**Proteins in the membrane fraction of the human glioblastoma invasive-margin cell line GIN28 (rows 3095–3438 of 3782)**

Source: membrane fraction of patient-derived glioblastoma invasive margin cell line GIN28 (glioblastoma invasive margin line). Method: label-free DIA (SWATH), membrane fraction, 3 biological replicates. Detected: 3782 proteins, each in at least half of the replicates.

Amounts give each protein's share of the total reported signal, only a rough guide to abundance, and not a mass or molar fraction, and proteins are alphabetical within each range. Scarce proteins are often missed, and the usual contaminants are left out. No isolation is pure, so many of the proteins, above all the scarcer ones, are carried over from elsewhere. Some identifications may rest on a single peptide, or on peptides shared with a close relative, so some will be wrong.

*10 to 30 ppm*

| gene | name |
| --- | --- |
| AAK1 | AP2-associated protein kinase 1 |
| ABCB8 | Mitochondrial potassium channel ATP-binding subunit |
| ABCF3 | ATP-binding cassette sub-family F member 3 |
| ABLIM3 | Actin-binding LIM protein 3 |
| ACAD11 | Acyl-CoA dehydrogenase family member 11 |
| ADD3 | Gamma-adducin |
| AGO1 | Protein argonaute-1 |
| AGO3 | Protein argonaute-3 |
| AIDA | Axin interactor, dorsalization-associated protein |
| AK6 | Adenylate kinase isoenzyme 6 |
| ALDH3B1 | Aldehyde dehydrogenase family 3 member B1 |
| ALG12 | Dol-P-Man:Man(7)GlcNAc(2)-PP-Dol alpha-1,6-mannosyltransferase |
| AMPH | Amphiphysin |
| ANTXR2 | Anthrax toxin receptor 2 |
| AP2S1 | AP-2 complex subunit sigma |
| APOBEC3B | DNA dC->dU-editing enzyme APOBEC-3B |
| APOBEC3C | DNA dC->dU-editing enzyme APOBEC-3C |
| ARFIP2 | Arfaptin-2 |
| ARHGEF1 | Rho guanine nucleotide exchange factor 1 |
| ARHGEF10 | Rho guanine nucleotide exchange factor 10 |
| ARHGEF7 | Rho guanine nucleotide exchange factor 7 |
| ARL4D/ARL4C | ADP-ribosylation factor-like protein 4D |
| ARMT1 | Damage-control phosphatase ARMT1 |
| ASAP1 | Arf-GAP with SH3 domain, ANK repeat and PH domain-containing protein 1 |
| ATPAF2 | ATP synthase mitochondrial F1 complex assembly factor 2 |
| ATRN | Attractin |
| ATXN10 | Ataxin-10 |
| BACE2 | Beta-secretase 2 |
| BAK1 | Bcl-2 homologous antagonist/killer |
| BNIP3 | BCL2/adenovirus E1B 19 kDa protein-interacting protein 3 |
| BRI3BP | BRI3-binding protein |
| BYSL | Bystin |
| C11orf54 | Ester hydrolase C11orf54 |
| CALHM5 | Calcium homeostasis modulator protein 5 |
| CARHSP1 | Calcium-regulated heat-stable protein 1 |
| CBR4 | 3-oxoacyl-[acyl-carrier-protein] reductase |
| CBX1 | Chromobox protein homolog 1 |
| CCNYL1 | Cyclin-Y-like protein 1 |
| CCPG1 | Cell cycle progression protein 1 |
| CD109 | CD109 antigen |
| CD99 | CD99 antigen |
| CDC42EP1 | Cdc42 effector protein 1 |
| CDK11B/CDK11A | Cyclin-dependent kinase 11B |
| CDK2 | Cyclin-dependent kinase 2 |
| CETN2 | Centrin-2 |
| CGGBP1 | CGG triplet repeat-binding protein 1 |
| CHMP2B | Charged multivesicular body protein 2b |
| CHMP4A | Charged multivesicular body protein 4a |
| CIP2A | Protein CIP2A |
| CLASP2 | CLIP-associating protein 2 |
| CLDND1 | Claudin domain-containing protein 1 |
| CLIP1 | CAP-Gly domain-containing linker protein 1 |
| CLIP2 | CAP-Gly domain-containing linker protein 2 |
| CNOT9 | CCR4-NOT transcription complex subunit 9 |
| CNPY3 | Protein canopy homolog 3 |
| COMMD1 | COMM domain-containing protein 1 |
| COMMD3 | COMM domain-containing protein 3 |
| COMMD4 | COMM domain-containing protein 4 |
| COMMD7 | COMM domain-containing protein 7 |
| COPS4 | COP9 signalosome complex subunit 4 |
| COPS5 | COP9 signalosome complex subunit 5 |
| COX19 | Cytochrome c oxidase assembly protein COX19 |
| CPM | Carboxypeptidase M |
| CPQ | Carboxypeptidase Q |
| CPSF3 | Cleavage and polyadenylation specificity factor subunit 3 |
| CRELD1 | Protein disulfide isomerase CRELD1 |
| CRIP2 | Cysteine-rich protein 2 |
| CROT | Peroxisomal carnitine O-octanoyltransferase |
| CSNK1D | Casein kinase I isoform delta |
| CSNK2B | Casein kinase II subunit beta |
| CSTF1 | Cleavage stimulation factor subunit 1 |
| CTBP2 | C-terminal-binding protein 2 |
| CUL2 | Cullin-2 |
| CUL4A | Cullin-4A |
| CUX1 | Protein CASP |
| DAB2 | Disabled homolog 2 |
| DAPK3 | Death-associated protein kinase 3 |
| DDX27 | Probable ATP-dependent RNA helicase DDX27 |
| DDX50 | ATP-dependent RNA helicase DDX50 |
| DDX52 | Probable ATP-dependent RNA helicase DDX52 |
| DHRS1 | Dehydrogenase/reductase SDR family member 1 |
| DNAJB12 | DnaJ homolog subfamily B member 12 |
| DNAJC1 | DnaJ homolog subfamily C member 1 |
| DNAJC19 | Mitochondrial import inner membrane translocase subunit TIM14 |
| DNAJC25 | DnaJ homolog subfamily C member 25 |
| DNAJC30 | DnaJ homolog subfamily C member 30, mitochondrial |
| DNPH1 | 5-hydroxymethyl-dUMP N-hydrolase |
| DPP7 | Dipeptidyl peptidase 2 |
| DPYSL4 | Dihydropyrimidinase-related protein 4 |
| EBF1 | Transcription factor COE1 |
| EFL1 | Elongation factor-like GTPase 1 |
| EIF2D | Eukaryotic translation initiation factor 2D |
| EP300 | Histone acetyltransferase p300 |
| EPHA5 | Ephrin type-A receptor 5 |
| ERI1 | 3'-5' exoribonuclease 1 |
| EXD2 | Exonuclease 3'-5' domain-containing protein 2 |
| EXOSC10 | Exosome complex component 10 |
| FAM210A | Protein FAM210A |
| FTSJ3 | pre-rRNA 2'-O-ribose RNA methyltransferase FTSJ3 |
| FZD2 | Frizzled-2 |
| GAK | Cyclin-G-associated kinase |
| GALNS | N-acetylgalactosamine-6-sulfatase |
| GALNT10 | Polypeptide N-acetylgalactosaminyltransferase 10 |
| GFUS | GDP-L-fucose synthase |
| GK | Glycerol kinase |
| GLA | Alpha-galactosidase A |
| GM2A | Ganglioside GM2 activator |
| GMDS | GDP-mannose 4,6 dehydratase |
| GMPR2 | GMP reductase 2 |
| GNAI1 | Guanine nucleotide-binding protein G(i) subunit alpha-1 |
| GNE | Bifunctional UDP-N-acetylglucosamine 2-epimerase/N-acetylmannosamine kinase |
| GOLM2 | Protein GOLM2 |
| GOPC | Golgi-associated PDZ and coiled-coil motif-containing protein |
| GORASP1 | Golgi reassembly-stacking protein 1 |
| GOSR1 | Golgi SNAP receptor complex member 1 |
| GOSR2 | Golgi SNAP receptor complex member 2 |
| GPKOW | G-patch domain and KOW motifs-containing protein |
| GRAMD1A | Protein Aster-A |
| GSK3A | Glycogen synthase kinase-3 alpha |
| GSTM2 | Glutathione S-transferase Mu 2 |
| GTF3C1 | General transcription factor 3C polypeptide 1 |
| GTF3C2 | General transcription factor 3C polypeptide 2 |
| GTPBP1 | GTP-binding protein 1 |
| HACL1 | 2-hydroxyacyl-CoA lyase 1 |
| HERC4 | Probable E3 ubiquitin-protein ligase HERC4 |
| HINT3 | Adenosine 5'-monophosphoramidase HINT3 |
| HYCC1 | Hyccin |
| IDI1 | Isopentenyl-diphosphate Delta-isomerase 1 |
| IFT27 | Intraflagellar transport protein 27 homolog |
| IGSF8 | Immunoglobulin superfamily member 8 |
| ITGA1 | Integrin alpha-1 |
| ITPRIP | Inositol 1,4,5-trisphosphate receptor-interacting protein |
| IWS1 | Protein IWS1 homolog |
| JAM2 | Junctional adhesion molecule B |
| KCTD4 | BTB/POZ domain-containing protein KCTD4 |
| KDM1A | Lysine-specific histone demethylase 1A |
| KLC2 | Kinesin light chain 2 |
| KPNA1 | Importin subunit alpha-5 |
| KYAT3 | Kynurenine--oxoglutarate transaminase 3 |
| LARP7 | La-related protein 7 |
| LAYN | Layilin |
| LETMD1 | LETM1 domain-containing protein 1 |
| LGALS9 | Galectin-9 |
| LLGL1 | Lethal(2) giant larvae protein homolog 1 |
| LMO7 | LIM domain only protein 7 |
| LONP2 | Lon protease homolog 2, peroxisomal |
| LPP | Lipoma-preferred partner |
| LPXN | Leupaxin |
| LRRFIP1 | Leucine-rich repeat flightless-interacting protein 1 |
| LSM14B | Protein LSM14 homolog B |
| LSM8 | U6 snRNA-associated Sm-like protein LSm8 |
| LZTFL1 | Leucine zipper transcription factor-like protein 1 |
| MAGED1 | Melanoma-associated antigen D1 |
| MANEA | Glycoprotein endo-alpha-1,2-mannosidase |
| MAP2K2 | Dual specificity mitogen-activated protein kinase kinase 2 |
| MAP7D3 | MAP7 domain-containing protein 3 |
| MAVS | Mitochondrial antiviral-signaling protein |
| MCAT | Malonyl-CoA-acyl carrier protein transacylase, mitochondrial |
| MICAL1 | [F-actin]-monooxygenase MICAL1 |
| MID1 | E3 ubiquitin-protein ligase Midline-1 |
| MKRN2 | E3 ubiquitin-protein ligase makorin-2 |
| MPG | DNA-3-methyladenine glycosylase |
| MRPL35 | Large ribosomal subunit protein bL35m |
| MRPL42 | Large ribosomal subunit protein mL42 |
| MRPL52 | Large ribosomal subunit protein mL52 |
| MSMO1 | Methylsterol monooxygenase 1 |
| MTFR1L | Mitochondrial fission regulator 1-like |
| MTIF2 | Translation initiation factor IF-2, mitochondrial |
| MTIF3 | Translation initiation factor IF-3, mitochondrial |
| MTPN | Myotrophin |
| NAA40 | N-alpha-acetyltransferase 40 |
| NBN | Nibrin |
| NCBP2 | Nuclear cap-binding protein subunit 2 |
| NDUFAF6 | NADH dehydrogenase (ubiquinone) complex I, assembly factor 6 |
| NDUFAF7 | Protein arginine methyltransferase NDUFAF7, mitochondrial |
| NELFB | Negative elongation factor B |
| NEO1 | Neogenin |
| NF1 | Neurofibromin |
| NHLRC2 | NHL repeat-containing protein 2 |
| NOP16 | Nucleolar protein 16 |
| NPM3 | Nucleoplasmin-3 |
| NRG1 | Pro-neuregulin-1, membrane-bound isoform |
| NSUN5 | 28S rRNA (cytosine-C(5))-methyltransferase |
| NT5C2 | Cytosolic purine 5'-nucleotidase |
| NUBP1 | Cytosolic Fe-S cluster assembly factor NUBP1 |
| NUDCD1 | NudC domain-containing protein 1 |
| NUDCD3 | NudC domain-containing protein 3 |
| NUP188 | Nucleoporin NUP188 |
| NUP43 | Nucleoporin Nup43 |
| NUP88 | Nuclear pore complex protein Nup88 |
| OGFR | Opioid growth factor receptor |
| OPTN | Optineurin |
| OSBPL5 | Oxysterol-binding protein-related protein 5 |
| OSBPL9 | Oxysterol-binding protein-related protein 9 |
| OSGEP | tRNA N6-adenosine threonylcarbamoyltransferase |
| OSTF1 | Osteoclast-stimulating factor 1 |
| OSTM1 | Osteopetrosis-associated transmembrane protein 1 |
| OVCA2 | Esterase OVCA2 |
| PAPOLA | Poly(A) polymerase alpha |
| PARP9 | Protein mono-ADP-ribosyltransferase PARP9 |
| PARS2 | Probable proline--tRNA ligase, mitochondrial |
| PATL1 | Protein PAT1 homolog 1 |
| PCCA | Propionyl-CoA carboxylase alpha chain, mitochondrial |
| PCID2 | PCI domain-containing protein 2 |
| PDXDC1 | Pyridoxal-dependent decarboxylase domain-containing protein 1 |
| PHLDB2 | Pleckstrin homology-like domain family B member 2 |
| PI4KA | Phosphatidylinositol 4-kinase alpha |
| PIGG | GPI ethanolamine phosphate transferase 2, catalytic subunit |
| PIP4P1 | Type 1 phosphatidylinositol 4,5-bisphosphate 4-phosphatase |
| PIP5K1A | Phosphatidylinositol 4-phosphate 5-kinase type-1 alpha |
| PKD2 | Polycystin-2 |
| PLAUR | Urokinase plasminogen activator surface receptor |
| PLCG1 | 1-phosphatidylinositol 4,5-bisphosphate phosphodiesterase gamma-1 |
| POLDIP3 | Polymerase delta-interacting protein 3 |
| POLR1E | DNA-directed RNA polymerase I subunit RPA49 |
| POSTN | Periostin |
| PPP3R1 | Calcineurin subunit B type 1 |
| PPWD1 | Peptidylprolyl isomerase domain and WD repeat-containing protein 1 |
| PRUNE2 | Protein prune homolog 2 |
| PSMD10 | 26S proteasome non-ATPase regulatory subunit 10 |
| PTCD1 | Pentatricopeptide repeat-containing protein 1, mitochondrial |
| PTPN14 | Tyrosine-protein phosphatase non-receptor type 14 |
| PWP2 | Periodic tryptophan protein 2 homolog |
| PYCR3 | Pyrroline-5-carboxylate reductase 3 |
| RAB33B | Ras-related protein Rab-33B |
| RAB3B | Ras-related protein Rab-3B |
| RAB4A | Ras-related protein Rab-4A |
| RAB5IF | GEL complex subunit OPTI |
| RABEPK | Rab9 effector protein with kelch motifs |
| RABGAP1 | Rab GTPase-activating protein 1 |
| RAD21 | Double-strand-break repair protein rad21 homolog |
| RAP2A | Ras-related protein Rap-2a |
| RBBP5 | Retinoblastoma-binding protein 5 |
| RBM25 | RNA-binding protein 25 |
| RBM26 | RNA-binding protein 26 |
| RBM34 | RNA-binding protein 34 |
| RBMS1 | RNA-binding motif, single-stranded-interacting protein 1 |
| RBP1 | Retinol-binding protein 1 |
| RCN2 | Reticulocalbin-2 |
| RDH13 | Retinol dehydrogenase 13 |
| RHBDD2 | Rhomboid domain-containing protein 2 |
| RIN1 | Ras and Rab interactor 1 |
| RINT1 | RAD50-interacting protein 1 |
| RIPK1 | Receptor-interacting serine/threonine-protein kinase 1 |
| RNF170 | E3 ubiquitin-protein ligase RNF170 |
| RNF20 | E3 ubiquitin-protein ligase BRE1A |
| RNF213 | E3 ubiquitin-protein ligase RNF213 |
| RNF214 | RING finger protein 214 |
| RNMT | mRNA cap guanine-N(7) methyltransferase |
| ROCK1 | Rho-associated protein kinase 1 |
| RPEL1/RPE | Ribulose-phosphate 3-epimerase-like protein 1 |
| RPF2 | Ribosome production factor 2 homolog |
| RRAD | GTP-binding protein RAD |
| RRP12 | RRP12-like protein |
| RRP1B | Ribosomal RNA processing protein 1 homolog B |
| RTF2 | Replication termination factor 2 |
| RUFY1 | RUN and FYVE domain-containing protein 1 |
| SAMD9 | Sterile alpha motif domain-containing protein 9 |
| SARM1 | NAD(+) hydrolase SARM1 |
| SCO2 | Protein SCO2 homolog, mitochondrial |
| SCYL2 | SCY1-like protein 2 |
| SEH1L | Nucleoporin SEH1 |
| SELENOF | Selenoprotein F |
| SEMA4C | Semaphorin-4C |
| SERINC3 | Serine incorporator 3 |
| SF3A2 | Splicing factor 3A subunit 2 |
| SH3GLB2 | Endophilin-B2 |
| SIRT2 | NAD-dependent protein deacetylase sirtuin-2 |
| SLC11A2 | Natural resistance-associated macrophage protein 2 |
| SLC12A7 | Solute carrier family 12 member 7 |
| SLC16A3 | Monocarboxylate transporter 4 |
| SLC19A1 | Reduced folate transporter |
| SLC22A4 | Solute carrier family 22 member 4 |
| SLC25A17 | Peroxisomal membrane protein PMP34 |
| SLC25A32 | Solute carrier family 25 member 32 |
| SLC27A1 | Long-chain fatty acid transport protein 1 |
| SLC35F2 | Solute carrier family 35 member F2 |
| SLC35F6 | Solute carrier family 35 member F6 |
| SLC39A10 | Zinc transporter ZIP10 |
| SLC39A3 | Zinc transporter ZIP3 |
| SLC9A6 | Sodium/hydrogen exchanger 6 |
| SMAP1 | Stromal membrane-associated protein 1 |
| SMARCC1 | SWI/SNF complex subunit SMARCC1 |
| SNRNP40 | U5 small nuclear ribonucleoprotein 40 kDa protein |
| SNX18 | Sorting nexin-18 |
| SNX7 | Sorting nexin-7 |
| SPAST | Spastin |
| SPATS2 | Spermatogenesis-associated serine-rich protein 2 |
| SPG21 | Maspardin |
| SPPL2B | Signal peptide peptidase-like 2B |
| SRSF10 | Serine/arginine-rich splicing factor 10 |
| SRSF4 | Serine/arginine-rich splicing factor 4 |
| STAG2 | Cohesin subunit SA-2 |
| STAU2 | Double-stranded RNA-binding protein Staufen homolog 2 |
| STEAP1 | STEAP1 protein |
| STRBP | Spermatid perinuclear RNA-binding protein |
| STRN | Striatin |
| STRN3 | Striatin-3 |
| STX16 | Syntaxin-16 |
| STX17 | Syntaxin-17 |
| SUPT5H | Transcription elongation factor SPT5 |
| SYNC | Syncoilin |
| TARS2 | Threonine--tRNA ligase, mitochondrial |
| TBC1D10A | TBC1 domain family member 10A |
| TCAF1 | TRPM8 channel-associated factor 1 |
| TCF25 | Ribosome quality control complex subunit TCF25 |
| TFB2M | Dimethyladenosine transferase 2, mitochondrial |
| THOC2 | THO complex subunit 2 |
| THOC3 | THO complex subunit 3 |
| THOP1 | Thimet oligopeptidase |
| THRAP3 | Thyroid hormone receptor-associated protein 3 |
| TMED3 | Transmembrane emp24 domain-containing protein 3 |
| TMEM259 | Membralin |
| TMEM65 | Transmembrane protein 65 |
| TMEM9 | Proton-transporting V-type ATPase complex assembly regulator TMEM9 |
| TMF1 | TATA element modulatory factor |
| TNPO3 | Transportin-3 |
| TOE1 | Target of EGR1 protein 1 |
| TOR1AIP1 | Torsin-1A-interacting protein 1 |
| TRABD | TraB domain-containing protein |
| TRPM4 | Transient receptor potential cation channel subfamily M member 4 |
| TTF2 | Transcription termination factor 2 |
| TUBB2B | Tubulin beta-2B chain |
| TXNL4A | Thioredoxin-like protein 4A |
| UBE4A | Ubiquitin conjugation factor E4 A |
| UCHL5 | Ubiquitin carboxyl-terminal hydrolase isozyme L5 |
| UFSP2 | Ufm1-specific protease 2 |
| VMA22 | Vacuolar ATPase assembly protein VMA22 |
| VPS33B | Vacuolar protein sorting-associated protein 33B |
| VPS50 | Syndetin |
| VPS51 | Vacuolar protein sorting-associated protein 51 homolog |
| WASH3P/WASH2P | Putative WAS protein family homolog 3 |
| WBP11 | WW domain-binding protein 11 |
| WDR3 | WD repeat-containing protein 3 |
| WDR5 | WD repeat-containing protein 5 |
| XRN1 | 5'-3' exoribonuclease 1 |
| XXYLT1 | Xyloside xylosyltransferase 1 |
| YBEY | Endoribonuclease YbeY |
| YIPF6 | Protein YIPF6 |
| YY1 | Transcriptional repressor protein YY1 |
| ZC3H14 | Zinc finger CCCH domain-containing protein 14 |
| ZDHHC13 | Palmitoyltransferase ZDHHC13 |
| ZDHHC18 | Palmitoyltransferase ZDHHC18 |
| ZDHHC3 | Palmitoyltransferase ZDHHC3 |